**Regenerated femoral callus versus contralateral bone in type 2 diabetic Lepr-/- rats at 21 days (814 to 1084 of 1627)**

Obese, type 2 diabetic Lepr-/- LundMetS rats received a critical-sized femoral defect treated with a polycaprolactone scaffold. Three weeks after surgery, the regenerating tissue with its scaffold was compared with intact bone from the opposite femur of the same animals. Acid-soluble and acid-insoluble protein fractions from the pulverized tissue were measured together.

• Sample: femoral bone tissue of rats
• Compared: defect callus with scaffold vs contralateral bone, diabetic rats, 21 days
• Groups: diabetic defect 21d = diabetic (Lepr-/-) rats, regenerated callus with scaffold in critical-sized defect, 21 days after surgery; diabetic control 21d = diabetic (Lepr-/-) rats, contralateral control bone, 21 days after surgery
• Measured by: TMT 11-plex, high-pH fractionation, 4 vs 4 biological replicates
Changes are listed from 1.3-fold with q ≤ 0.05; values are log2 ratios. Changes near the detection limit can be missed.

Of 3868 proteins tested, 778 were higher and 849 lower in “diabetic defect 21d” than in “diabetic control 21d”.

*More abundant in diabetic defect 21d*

| Gene name | Name | Log2 fold change |
| --- | --- | --- |
| Ahdc1 | AT hook, DNA binding motif, containing 1 | +0.7 |
| Itih4 | Inter-alpha-trypsin inhibitor heavy chain 4 | +0.7 |
| Ccl9 | C-C motif chemokine ligand 9 | +0.7 |
| Crip2 | Cysteine-rich protein 2 | +0.7 |
| ENSRNOG00000070832 | Ig-like domain-containing protein | +0.7 |
| Rps24 | Small ribosomal subunit protein eS24 | +0.7 |
| Arglu1 | Arginine and glutamate-rich protein 1 | +0.7 |
| Alyref | Aly/REF export factor | +0.7 |
| Ndufb7 | NADH dehydrogenase [ubiquinone] 1 beta subcomplex subunit 7 | +0.7 |
| Pdlim4 | PDZ and LIM domain protein 4 | +0.7 |
| Serpina3l | Serine protease inhibitor A3L | +0.7 |
| Vim | Vimentin | +0.7 |
| Mavs | Mitochondrial antiviral-signaling protein | +0.7 |
| Atp5f1a | ATP synthase F(1) complex subunit alpha, mitochondrial | +0.7 |
| Kng1 | Kininogen-1 | +0.7 |
| Pdlim3 | PDZ and LIM domain protein 3 | +0.7 |
| Olfml2b | Olfactomedin-like 2B | +0.7 |
| Dda1 | DET1- and DDB1-associated protein 1 | +0.7 |
| Mlf1 | Myeloid leukemia factor 1 | +0.7 |
| Ubap2l | Ubiquitin associated protein 2-like | +0.7 |
| A0A8I6AD02 |  | +0.7 |
| Srp9 | Signal recognition particle 9 kDa protein | +0.7 |
| Cox5b | Cytochrome c oxidase subunit 5B, mitochondrial | +0.7 |
| Mrps24 | Mitochondrial ribosomal protein S24 | +0.7 |
| Cox7c | Cytochrome c oxidase subunit 7C, mitochondrial | +0.7 |
| Hspe1 | 10 kDa heat shock protein, mitochondrial | +0.7 |
| Timm9 | Mitochondrial import inner membrane translocase subunit Tim9 | +0.7 |
| Foxo3 | Forkhead box O3 | +0.7 |
| Tpd52 | Tumor protein D52 | +0.7 |
| Chmp2b | Charged multivesicular body protein 2B | +0.7 |
| Acyp2 | Acylphosphatase-2 | +0.7 |
| Rpl28l2 | Large ribosomal subunit protein eL28 | +0.7 |
| Clic5 | Chloride intracellular channel protein 5 | +0.7 |
| Stim1 | Stromal interaction molecule 1 | +0.7 |
| Mrps12 | Small ribosomal subunit protein uS12m | +0.7 |
| Suclg1 | Succinate--CoA ligase [ADP/GDP-forming] subunit alpha, mitochondrial | +0.7 |
| Cox6a2 | Cytochrome c oxidase subunit 6A2, mitochondrial | +0.7 |
| Sel1l | Protein sel-1 homolog 1 | +0.7 |
| Col18a1 | Collagen type XVIII alpha 1 chain | +0.7 |
| Ncam1 | Neural cell adhesion molecule 1 | +0.7 |
| Isoc2 | Isochorismatase domain-containing protein 2 | +0.7 |
| Ccl6 | C-C motif chemokine 6 | +0.7 |
| Dkk3 | Dickkopf-related protein 3 | +0.7 |
| Fam162a | Protein FAM162A | +0.7 |
| Timm10 | Mitochondrial import inner membrane translocase subunit Tim10 | +0.7 |
| Got2 | Aspartate aminotransferase, mitochondrial | +0.7 |
| Ubap2 | Ubiquitin-associated protein 2 | +0.7 |
| Ak3 | GTP:AMP phosphotransferase AK3, mitochondrial | +0.7 |
| Atp5po | ATP synthase peripheral stalk subunit OSCP, mitochondrial | +0.7 |
| Iws1 | Protein IWS1 homolog | +0.7 |
| Fbn1 | Fibrillin-1 | +0.7 |
| Washc2 | WASH complex subunit 2 | +0.7 |
| Jph1 | Junctophilin | +0.7 |
| Tmx4 | Thioredoxin-related transmembrane protein 4 | +0.7 |
| Aamdc | Mth938 domain-containing protein | +0.7 |
| Megf6 | Multiple epidermal growth factor-like domains protein 6 | +0.7 |
| Raph1 | Ras association (RalGDS/AF-6) and pleckstrin homology domains 1 | +0.7 |
| Tpd52l2 | Tumor protein D54 | +0.7 |
| H1-5 | Histone H1.5 | +0.7 |
| Mybph | Myosin-binding protein H | +0.7 |
| Gpalpp1 | GPALPP motifs-containing protein 1 | +0.7 |
| Tax1bp3 | Tax1-binding protein 3 | +0.7 |
| Mmp3 | Stromelysin-1 | +0.7 |
| Hadh | Hydroxyacyl-coenzyme A dehydrogenase, mitochondrial | +0.7 |
| Bphl | Biphenyl hydrolase like | +0.7 |
| Parp3 | Poly [ADP-ribose] polymerase | +0.7 |
| Lgmn | Legumain | +0.7 |
| H1f10 | H1.10 linker histone | +0.7 |
| Apoc1 | Apolipoprotein C-I | +0.7 |
| Mrpl12 | Large ribosomal subunit protein bL12m | +0.7 |
| Gsta3/Gsta5 | Glutathione S-transferase alpha-3 | +0.7 |
| Dbn1 | Drebrin | +0.7 |
| Prkab2/Prkab1 | 5'-AMP-activated protein kinase subunit beta-2 | +0.7 |
| Gng12 | Guanine nucleotide-binding protein subunit gamma | +0.7 |
| Serpina3k | Serine protease inhibitor A3K | +0.7 |
| Fam133b | Protein FAM133B | +0.6 |
| Rps10 | Small ribosomal subunit protein eS10 | +0.6 |
| Rps11 | Small ribosomal subunit protein uS17 | +0.6 |
| Serpina6 | Corticosteroid-binding globulin | +0.6 |
| Rps28 | Small ribosomal subunit protein eS28 | +0.6 |
| Dlst | Dihydrolipoyllysine-residue succinyltransferase component of 2-oxoglutarate dehydrogenase complex, mitochondrial | +0.6 |
| Ppic | Peptidyl-prolyl cis-trans isomerase | +0.6 |
| Rpl37a | Large ribosomal subunit protein eL43 | +0.6 |
| Hspb8 | Heat shock protein beta-8 | +0.6 |
| Tnnc2 | Troponin C, skeletal muscle | +0.6 |
| Hspb7 | Heat shock protein beta-7 | +0.6 |
| Hrgl1 | Histidine-rich glycoprotein | +0.6 |
| Ikbip | Inhibitor of nuclear factor kappa-B kinase-interacting protein | +0.6 |
| AABR07061001.1 | Ig-like domain-containing protein | +0.6 |
| Ube2d1 | Ubiquitin-conjugating enzyme E2 D1 | +0.6 |
| Lsm4 | U6 snRNA-associated Sm-like protein LSm4 | +0.6 |
| Ckm | Creatine kinase M-type | +0.6 |
| Capg | Macrophage-capping protein | +0.6 |
| Prrc1 | Protein PRRC1 | +0.6 |
| Cox7a2l | Cytochrome c oxidase subunit 7A2-like, mitochondrial | +0.6 |
| Aga | N(4)-(Beta-N-acetylglucosaminyl)-L-asparaginase | +0.6 |
| Mrpl27 | Mitochondrial ribosomal protein L27 | +0.6 |
| Rplp2 | Large ribosomal subunit protein P2 | +0.6 |
| Igh-1a | Ig gamma-2B chain C region | +0.6 |
| Clta | Clathrin light chain A | +0.6 |
| Fhl1 | Four and a half LIM domains protein 1 | +0.6 |
| Arg1 | Arginase-1 | +0.6 |
| Unc80 | Unc-80 homolog, NALCN channel complex subunit | +0.6 |
| RT1-Bb | Rano class II histocompatibility antigen, B-1 beta chain | +0.6 |
| Fn1 | Fibronectin | +0.6 |
| Smoc2 | SPARC related modular calcium binding 2 | +0.6 |
| Trip10 | Cdc42-interacting protein 4 | +0.6 |
| Krr1 | KRR1 small subunit processome component | +0.6 |
| Itgbl1 | Integrin beta-like protein 1 | +0.6 |
| Mfap5 | Microfibril associated protein 5 | +0.6 |
| Lima1 | LIM domain and actin-binding protein 1 | +0.6 |
| Serpinh1 |  | +0.6 |
| Ccn1 | CCN family member 1 | +0.6 |
| Ppp1r12a | Protein phosphatase 1 regulatory subunit 12A | +0.6 |
| Dnajc1 | DnaJ homolog subfamily C member 1 | +0.6 |
| Chchd3 | Coiled-coil-helix-coiled-coil-helix domain containing 3 | +0.6 |
| Uqcrc2 | Cytochrome b-c1 complex subunit 2, mitochondrial | +0.6 |
| Rpl30 | Large ribosomal subunit protein eL30 | +0.6 |
| Irf2bp2 | Interferon regulatory factor 2 binding protein 2 | +0.6 |
| Aldoa | Fructose-bisphosphate aldolase A | +0.6 |
| Atp6v1d | V-type proton ATPase subunit D | +0.6 |
| Crabp2 | Cellular retinoic acid-binding protein 2 | +0.6 |
| Chchd6 | MICOS complex subunit Mic25 | +0.6 |
| Rbbp6 | RB binding protein 6, ubiquitin ligase | +0.6 |
| Eno3 | Beta-enolase | +0.6 |
| Ppib | Peptidyl-prolyl cis-trans isomerase B | +0.6 |
| ENSRNOG00000066380 | Ig-like domain-containing protein | +0.6 |
| Pltp | Phospholipid transfer protein | +0.6 |
| Myl6b |  | +0.6 |
| P20767 | Ig lambda-2 chain C region | +0.6 |
| Gm2a | Ganglioside GM2 activator | +0.6 |
| Txlnb | Taxilin beta | +0.6 |
| Tbca | Tubulin-specific chaperone A | +0.6 |
| Etfa | Electron transfer flavoprotein subunit alpha, mitochondrial | +0.6 |
| Mrps5 | Small ribosomal subunit protein uS5m | +0.6 |

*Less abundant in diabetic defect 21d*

| Gene | Protein name | Log2 fold change |
| --- | --- | --- |
| Lgals5 | Galectin-5 | -0.7 |
| Cul1 | Cullin 1 | -0.7 |
| Slc3a2 | Amino acid transporter heavy chain SLC3A2 | -0.7 |
| Xrcc5 | X-ray repair cross-complementing protein 5 | -0.7 |
| Rnf20 | E3 ubiquitin protein ligase | -0.7 |
| Rnmt | mRNA cap guanine-N(7) methyltransferase | -0.7 |
| Clec11a | C-type lectin domain family 11 member A | -0.7 |
| Mthfd1 | C-1-tetrahydrofolate synthase, cytoplasmic | -0.7 |
| Asap1 | Arf-GAP with SH3 domain, ANK repeat and PH domain-containing protein 1 | -0.7 |
| Kyat1 | Kynurenine--oxoglutarate transaminase 1 | -0.7 |
| Pgrmc2 | Membrane-associated progesterone receptor component 2 | -0.6 |
| Apeh | Acylamino-acid-releasing enzyme | -0.6 |
| Papss1 | Bifunctional 3'-phosphoadenosine 5'-phosphosulfate synthase 1 | -0.6 |
| Hist3h2bb | Histone H2B | -0.6 |
| Kctd12b | Potassium channel tetramerisation domain containing 12b | -0.6 |
| Eftud2 | 116 kDa U5 small nuclear ribonucleoprotein component | -0.6 |
| Ywhah | 14-3-3 protein eta | -0.6 |
| Ide | Insulin-degrading enzyme | -0.6 |
| Prdx2 | Peroxiredoxin-2 | -0.6 |
| Get3 | ATPase Get3 | -0.6 |
| Ifi47 | Interferon gamma inducible protein 47 | -0.6 |
| Ptpa | Serine/threonine-protein phosphatase 2A activator | -0.6 |
| Rassf2 | Ras association domain-containing protein 2 | -0.6 |
| Mmp9 | Matrix metalloproteinase-9 | -0.6 |
| Prpsap2 | Phosphoribosyl pyrophosphate synthase-associated protein 2 | -0.6 |
| Sparc | SPARC | -0.6 |
| Fam111a | FAM111 trypsin like peptidase A | -0.6 |
| Ciapin1 | Anamorsin | -0.6 |
| Nop58 | Nucleolar protein 58 | -0.6 |
| Nsun2 | tRNA (cytosine(34)-C(5))-methyltransferase | -0.6 |
| Ppp5c | Serine/threonine-protein phosphatase 5 | -0.6 |
| Pf4 | Platelet factor 4 | -0.6 |
| Api5 | Apoptosis inhibitor 5 | -0.6 |
| Itm2b | Integral membrane protein 2B | -0.6 |
| Npm3 | Nucleoplasmin-3 | -0.6 |
| Gpd2 | Glycerol-3-phosphate dehydrogenase, mitochondrial | -0.6 |
| Ap1b1 | AP-1 complex subunit beta-1 | -0.6 |
| Prkaa1 | 5'-AMP-activated protein kinase catalytic subunit alpha-1 | -0.6 |
| Cad | Multifunctional protein CAD | -0.6 |
| Lrpprc | Leucine-rich PPR motif-containing protein, mitochondrial | -0.6 |
| Sult1a1 | Sulfotransferase 1A1 | -0.6 |
| Inpp5b | phosphoinositide 5-phosphatase | -0.6 |
| Cherp | Calcium homeostasis endoplasmic reticulum protein | -0.6 |
| Ddost | Dolichyl-diphosphooligosaccharide--protein glycosyltransferase 48 kDa subunit | -0.6 |
| Spr | Sepiapterin reductase | -0.6 |
| Sfxn1 | Sideroflexin-1 | -0.6 |
| Ruvbl1 | RuvB-like 1 | -0.6 |
| Ube2e2 | Ubiquitin-conjugating enzyme E2E 2 | -0.6 |
| Eif4a3 | Eukaryotic initiation factor 4A-III | -0.6 |
| Rbks | Ribokinase | -0.6 |
| Sulf2 | Extracellular sulfatase | -0.6 |
| Cltc | Clathrin heavy chain 1 | -0.6 |
| Stt3a | Dolichyl-diphosphooligosaccharide--protein glycosyltransferase subunit STT3A | -0.6 |
| Sost | Sclerostin | -0.6 |
| Pfkp | ATP-dependent 6-phosphofructokinase, platelet type | -0.6 |
| Mmp2 | 72 kDa type IV collagenase | -0.6 |
| Col5a2 | Collagen type V alpha 2 chain | -0.6 |
| Alox5 | Polyunsaturated fatty acid 5-lipoxygenase | -0.6 |
| Mtmr12 | Myotubularin-related protein 12 | -0.6 |
| Uggt1 | UDP-glucose:glycoprotein glucosyltransferase 1 | -0.6 |
| Psmd11 | 26S proteasome non-ATPase regulatory subunit 11 | -0.6 |
| Polr2d | RNA polymerase II subunit D | -0.6 |
| Inpp1 | Inositol polyphosphate 1-phosphatase | -0.6 |
| Cct8 | T-complex protein 1 subunit theta | -0.6 |
| Slc25a12 | Electrogenic aspartate/glutamate antiporter SLC25A12, mitochondrial | -0.6 |
| Ctse | Cathepsin E | -0.6 |
| Ppp2r1a | Protein phosphatase 2 scaffold subunit A alpha | -0.6 |
| Unc45a | Protein unc-45 homolog A | -0.6 |
| Dync1h1 | Cytoplasmic dynein 1 heavy chain 1 | -0.6 |
| Nob1 | RNA-binding protein NOB1 | -0.6 |
| Arl6ip1 | ADP-ribosylation factor like GTPase 6 interacting protein 1 | -0.6 |
| Kpna1/Kpna5 | Importin subunit alpha-5 | -0.6 |
| Acsl1 | Long-chain-fatty-acid--CoA ligase 1 | -0.6 |
| Sf3b3 | Splicing factor 3B subunit 3 | -0.6 |
| Eif4a1 | RNA helicase | -0.6 |
| Slit3 | Slit homolog 3 protein | -0.6 |
| Tacc1 | Transforming, acidic coiled-coil containing protein 1 | -0.6 |
| Atg7 | Ubiquitin-like modifier-activating enzyme ATG7 | -0.6 |
| Copz1 | Coatomer subunit zeta | -0.6 |
| Col4a3 | Collagen type IV alpha 3 chain | -0.6 |
| Selenbp1 | Methanethiol oxidase | -0.6 |
| Brox | BRO1 domain-containing protein BROX | -0.6 |
| Tbcel | Tubulin-specific chaperone cofactor E-like protein | -0.6 |
| Ppp2r5d | Serine/threonine-protein phosphatase 2A 56 kDa regulatory subunit | -0.6 |
| Eif2b2 | Translation initiation factor eIF2B subunit beta | -0.6 |
| Nat10 | RNA cytidine acetyltransferase | -0.6 |
| Eif4g2 | Eukaryotic translation initiation factor 4 gamma 2 | -0.6 |
| Cul2 | Cullin 2 | -0.6 |
| Aspa | Aspartoacylase | -0.6 |
| Smarcb1 | SWI/SNF-related matrix-associated actin-dependent regulator of chromatin subfamily B member 1 | -0.6 |
| Cpz | Carboxypeptidase Z | -0.6 |
| Gmfg | Glia maturation factor gamma | -0.6 |
| Rarres2 | Retinoic acid receptor responder protein 2 | -0.6 |
| Mtch2 | Mitochondrial carrier 2 | -0.6 |
| Togaram2 | TOG array regulator of axonemal microtubules 2 | -0.6 |
| Nt5c2 | Cytosolic purine 5'-nucleotidase | -0.6 |
| Luc7l2 | RNA-binding protein Luc7-like | -0.6 |
| Myh11 | Myosin-11 | -0.6 |
| Dmgdh | Dimethylglycine dehydrogenase, mitochondrial | -0.6 |
| A0A8J8XL70 |  | -0.6 |
| Mki67 | Marker of proliferation Ki-67 | -0.6 |
| Ptp4a2 | Protein tyrosine phosphatase type IVA 2 | -0.6 |
| Ikbkb | Inhibitor of nuclear factor kappa-B kinase subunit beta | -0.6 |
| Ctps1 | CTP synthase | -0.6 |
| Ddx47 | RNA helicase | -0.6 |
| Casp8 | Caspase-8 | -0.6 |
| Hsph1 | Heat shock protein 105 kDa | -0.6 |
| Ppp2ca | Serine/threonine-protein phosphatase 2A catalytic subunit alpha isoform | -0.6 |
| A0A8I6AI13 |  | -0.6 |
| Ehd3 | EH domain-containing protein 3 | -0.6 |
| Cpne2 | Copine-2 | -0.6 |
| Nbl1 | Neuroblastoma suppressor of tumorigenicity 1 | -0.6 |
| Stk26 | non-specific serine/threonine protein kinase | -0.6 |
| Copa | Coatomer subunit alpha | -0.6 |
| Kars1 | Lysine--tRNA ligase | -0.6 |
| Taldo1 | Transaldolase | -0.6 |
| Rragc | Ras-related GTP-binding protein | -0.6 |
| Smu1 | WD40 repeat-containing protein SMU1 | -0.6 |
| Ccdc47 | PAT complex subunit CCDC47 | -0.6 |
| Agps | Alkyldihydroxyacetonephosphate synthase, peroxisomal | -0.6 |
| Usp9x | Ubiquitin carboxyl-terminal hydrolase | -0.6 |
| Ear1 | Eosinophil-associated, ribonuclease A family, member 1 | -0.6 |
| Isyna1 | Inositol-3-phosphate synthase 1 | -0.6 |
| Atp6v0d1 | V-type proton ATPase subunit | -0.6 |
| Col11a1 | Collagen alpha-1(XI) chain | -0.6 |
| Nt5c3a | 5-nucleotidase | -0.6 |
| Polr2a | DNA-directed RNA polymerase | -0.6 |
| F7 | Coagulation factor VII | -0.6 |
| Pgm2 | Phosphoglucomutase 2 | -0.6 |
| Usp14 | Ubiquitin carboxyl-terminal hydrolase | -0.6 |
| Rpa3 | Replication protein A3 | -0.6 |
| Sord | Sorbitol dehydrogenase | -0.6 |
| Mt-nd4 | NADH-ubiquinone oxidoreductase chain 4 | -0.6 |
| Smarcc1 | SWI/SNF related, matrix associated, actin dependent regulator of chromatin, subfamily c, member 1 | -0.6 |
| Mars1 | Methionine--tRNA ligase, cytoplasmic | -0.6 |
| Cd48 | CD48 antigen | -0.6 |